**Mus musculus Nuclear pore complex protein Nup155 (Nup155) (entries 1 to 184 of 368)**

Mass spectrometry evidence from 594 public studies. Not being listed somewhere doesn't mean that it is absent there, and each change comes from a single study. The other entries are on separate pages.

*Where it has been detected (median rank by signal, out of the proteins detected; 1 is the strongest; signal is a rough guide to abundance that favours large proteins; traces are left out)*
• B16-F10 cells | #340 of 7400 (1 study)
• N9 microglia | #340 of 6300 (1 study)
• activated CD4+ T cells | #300 of 4600 (2 studies, 290 to 320)
• embryo head | #470 of 7400 (1 study)
• NSC-34 cells | #440 of 6300 (1 study)
• blood progenitor cells | #520 of 8300 (1 study)
• KP-1 cells | #350 of 3600 (1 study)
• ML-1 cells | #500 of 7000 (1 study)
• MH22a cells | #480 of 6300 (1 study)
• spermatogonia | #470 of 5900 (2 studies, 430 to 520)
• muscle satellite cells | #320 of 2700 (1 study)
• colon epithelium (Mus musculus with Citrobacter rodentium) | #510 of 6300 (1 study)
• spermatocytes | #550 of 7000 (1 study)
• fibroblasts | #530 of 6400 (2 studies, 410 to 660)
• anterior presomitic mesoderm | #610 of 7500 (1 study)
• somites | #620 of 7500 (1 study)
• KPK cells | #440 of 3700 (1 study)
• LLC cells | #540 of 5500 (1 study)
• gastruloids | #520 of 5000 (1 study)
• activated B cells | #680 of 7800 (2 studies, 550 to 800)
• posterior presomitic mesoderm | #670 of 7400 (1 study)
• Th2 cells | #670 of 7200 (2 studies, 620 to 720)
• kidney medullary cells | #520 of 4200 (1 study)
• mIMCD-3 cells | #580 of 5100 (2 studies, 550 to 600)
• retinal progenitor cells | #560 of 4700 (1 study)
• γδT17 cells | #640 of 6100 (1 study)
• Ba/F3 cells | #590 of 4900 (3 studies, 580 to 790)
• T cells | #660 of 6100 (3 studies, 460 to 1400)
• primary neurons | #810 of 9200 (1 study)
• neocortex | #610 of 5100 (1 study)
• iKras PDAC cells | #620 of 5100 (1 study)
• AML cells | #650 of 5600 (1 study)
• cytotoxic T cells | #710 of 6600 (5 studies, 580 to 970)
• cortical astrocytes | #730 of 6500 (1 study)
• head | #700 of 5800 (1 study)
• lung fibroblasts | #800 of 7100 (1 study)
• MutuDC cells | #780 of 6400 (1 study)
• naive CD4+ T cells | #570 of 3500 (4 studies, 240 to 980)
• B16 cells | #740 of 5600 (1 study)
• spinal cord neural stem cells | #740 of 5400 (1 study)
• J774A.1 cells | #780 of 5900 (1 study)
• Th17 cells | #690 of 4600 (2 studies, 610 to 760)
• dendritic cells | #240 of 560 (1 study)
• fetal liver HSPCs | #640 of 3800 (1 study)
• naive CD8+ T cells | #720 of 4700 (2 studies, 710 to 740)
• LM3 cells | #810 of 5800 (1 study)
• E0771 cells | #830 of 6000 (1 study)
• spleen B cells | #830 of 5900 (2 studies, 760 to 900)
• sperm | #700 of 4200 (3 studies, 110 to 1200)
• activated splenocytes | #770 of 5000 (1 study)
• granulosa cells | #620 of 3200 (1 study)
• bone marrow pro/pre-B cells | #720 of 4200 (1 study)
• pluripotent stem cells | #930 of 7000 (1 study)
• colon epithelial cells | #770 of 4700 (5 studies, 540 to 1100)
• spinal cord stem cell cultures | #790 of 4900 (1 study)
• MEF cells | #810 of 5100 (1 study)
• leukemia stem cells | #880 of 6100 (2 studies, 840 to 930)
• lymph node T cells | #950 of 7000 (1 study)
• C2C12 cells | #920 of 6100 (2 studies, 730 to 1100)
• cortical neurons (Mus musculus with West Nile virus) | #820 of 4800 (1 study)
• muscle stem cells | #910 of 5900 (2 studies, 420 to 1400)
• immortalized macrophages | #840 of 4900 (1 study)
• cerebral microvessels | #580 of 2300 (1 study)
• preCFU-E bone marrow progenitors | #810 of 4400 (1 study)
• Hoxb8 progenitor cells | #850 of 4800 (1 study)
• T-cell blasts | #790 of 4100 (1 study)
• neural progenitor cells | #850 of 4600 (2 studies, 680 to 1000)
• ileum | #970 of 6100 (1 study)
• pancreatic epithelial cells | #920 of 5400 (1 study)
• embryonic stem cells | #890 of 4900 (26 studies, middle half 600 to 1200)
• paw skin | #1100 of 6900 (2 studies, 870 to 1200)
• spleen T cells | #730 of 3300 (1 study)
• CD4+ T cells | #1000 of 6600 (8 studies, middle half 500 to 1500)
• forebrain | #1100 of 7600 (1 study)
• CGR8 cells | #1000 of 6000 (1 study)
• EpH4 cells | #550 of 1800 (1 study)
• preMegE bone marrow progenitors | #850 of 4200 (1 study)
• liver endothelial cells | #850 of 4100 (1 study)
• podocytes | #980 of 5500 (2 studies, 920 to 1000)
• intestinal epithelial cells | #1200 of 7300 (1 study)
• lineage-negative bone marrow cells | #860 of 4000 (1 study)
• glomerular endothelial cells | #860 of 4000 (1 study)
• Hoxb8-derived neutrophils | #860 of 3900 (1 study)
• hepatocellular carcinoma tumor | #460 of 1100 (1 study)
• distal colon | #1100 of 6000 (1 study)
• alveolar type 2 cells | #860 of 3700 (1 study)
• kidney glomerulus | #1300 of 8800 (1 study)
• glomeruli | #1400 of 9700 (1 study)
• pericytes | #1000 of 5000 (1 study)
• B cells | #1100 of 6000 (3 studies, 500 to 1200)
• BMA3.1A7 cells | #1100 of 5500 (1 study)
• gastric epithelial cells | #960 of 4400 (1 study)
• neural stem cells | #920 of 4000 (3 studies, 790 to 1300)
• proximal colon | #1100 of 5900 (1 study)
• CLU177 cells | #960 of 4100 (1 study)
• IMG microglial cells | #1300 of 7700 (2 studies, 920 to 1700)
• BV-2 cells | #1200 of 6100 (4 studies, 810 to 1600)
• skin fibroblasts | #1100 of 5400 (1 study)
• CD8+ T cells | #1200 of 6500 (15 studies, middle half 740 to 1600)
• dorsal root ganglion | #1400 of 7900 (3 studies, 960 to 1500)
• preosteoclasts | #1200 of 5600 (1 study)
• immortalized bone marrow-derived macrophages | #1100 of 5100 (3 studies, 820 to 1200)
• gonadal white adipocytes | #1400 of 7600 (1 study)
• embryonic fibroblasts | #1100 of 5000 (25 studies, middle half 820 to 1300)
• hepatoma cells | #1500 of 8600 (1 study)
• hematopoietic progenitor cells | #1300 of 6600 (1 study)
• Y1 cells | #920 of 3400 (1 study)
• mesangial cells | #940 of 3500 (1 study)
• RAW264.7 cells | #1200 of 5300 (3 studies, 1100 to 1300)
• bone marrow neutrophils | #1000 of 4000 (3 studies, 1000 to 2100)
• TtT/GF cells | #720 of 2000 (1 study)
• inhibitory forebrain neurons | #1000 of 3800 (1 study)
• lung tumor-derived cells | #700 of 1800 (1 study)
• lung adenocarcinoma cells | #1200 of 5500 (1 study)
• tail tendon | #800 of 2300 (1 study)
• spleen | #1400 of 6600 (11 studies, middle half 1200 to 2000)
• bEnd.3 cells | #1200 of 5300 (2 studies, 930 to 1500)
• NIH-3T3 cells | #1200 of 5300 (6 studies, 840 to 3400)
• Hoxb8-FL cells | #880 of 2600 (1 study)
• blood basophils | #1000 of 3700 (1 study)
• intestinal crypts | #1100 of 3800 (2 studies, 680 to 1400)
• cortical cultures (Mus musculus with Human alphaherpesvirus 1) | #1100 of 4100 (1 study)
• NCU10K cells | #1000 of 3600 (1 study)
• lung tumor | #1200 of 5000 (2 studies, 970 to 1500)
• 8-cell embryo | #1100 of 3900 (2 studies, 65 to 2100)
• pre-B cells | #970 of 3000 (2 studies, 650 to 1300)
• bone marrow monocytes | #1100 of 4100 (1 study)
• primary myoblasts | #1300 of 5000 (2 studies, 630 to 1900)
• circle of Willis | #1100 of 4000 (1 study)
• Pfa1 cells | #1200 of 4100 (1 study)
• lung neutrophils | #1200 of 4000 (2 studies, 1000 to 1300)
• microglia | #1400 of 5600 (10 studies, middle half 1100 to 1800)
• natural killer cells | #1200 of 4600 (1 study)
• mammary tumor cells | #950 of 2700 (1 study)
• cardiac outflow tract | #1400 of 6200 (1 study)
• bone marrow-derived macrophages | #1300 of 5100 (11 studies, middle half 1100 to 2100)
• intestinal crypt (Paneth cell-enriched) | #580 of 1000 (1 study)
• peritoneal mast cells | #1300 of 4700 (1 study)
• ovary | #1600 of 6900 (2 studies, 1200 to 1900)
• Neuro-2a cells | #1400 of 5200 (4 studies, 1200 to 2000)
• dentate gyrus | #1300 of 4700 (1 study)
• bone marrow | #1300 of 4400 (4 studies, 1100 to 2200)
• thymus | #1700 of 7800 (3 studies, 1300 to 2000)
• intestinal organoids | #1300 of 4600 (3 studies, 560 to 1500)
• blastocyst | #1300 of 4300 (4 studies, 820 to 1900)
• calvaria | #1300 of 4600 (1 study)
• reprogrammed hepatocytes | #1200 of 3800 (1 study)
• diaphragm | #1500 of 6100 (1 study)
• neural retina | #1600 of 6200 (2 studies)
• osteoclasts | #1200 of 3400 (1 study)
• small cell lung cancer cells | #1600 of 5700 (1 study)
• right atrium | #1500 of 5500 (2 studies, 1300 to 1800)
• pulmonary artery smooth muscle cells | #980 of 2200 (1 study)
• spinal cord macrophages | #1900 of 8400 (1 study)
• cortical cultures | #1400 of 4200 (1 study)
• forebrain excitatory neurons | #1400 of 4700 (1 study)
• astrocytes | #1700 of 6800 (2 studies, 1600 to 1900)
• left atrium | #1500 of 5300 (2 studies, 1200 to 1900)
• activated T cells | #1000 of 2300 (1 study)
• cancer-associated fibroblasts | #1600 of 5500 (1 study)
• CT26 cells | #990 of 2100 (1 study)
• lymph node fibroblastic reticular cells | #1100 of 2800 (1 study)
• macrophages | #1600 of 5500 (2 studies, 1400 to 1900)
• MPC3 cells | #1100 of 2500 (1 study)
• intestine | #1900 of 7600 (3 studies, 1700 to 3700)
• back skin | #1300 of 3600 (1 study)
• cardiomyocytes | #1700 of 5800 (2 studies, 1400 to 2000)
• synovial fluid cells | #1300 of 3100 (1 study)
• AML12 cells | #1400 of 4100 (3 studies, 960 to 1900)
• MIN6 cells | #1700 of 5600 (2 studies, 1200 to 2100)
• Hoxb8-derived macrophages | #1500 of 4300 (1 study)
• splenic red pulp macrophages | #1800 of 6400 (1 study)
• colon (Mus musculus with Citrobacter rodentium) | #1600 of 4700 (1 study)
• tenocytes | #1800 of 6200 (1 study)
• cortical neurons | #1700 of 5200 (8 studies, middle half 900 to 2200)
• testis | #1800 of 5900 (7 studies, 1000 to 5500)
• cortical thymic epithelial cells | #1300 of 2900 (1 study)
• hepatocytes | #1700 of 4900 (4 studies, 1100 to 2000)
• forearm bone | #1900 of 6400 (1 study)
• alveolar macrophages | #1500 of 4000 (1 study)
• small intestine epithelium | #1600 of 4200 (2 studies, 1500 to 1700)
• pelvis | #1900 of 6100 (1 study)
• pancreatic cancer organoids | #1800 of 5100 (1 study)
• thalamus | #2300 of 8800 (1 study)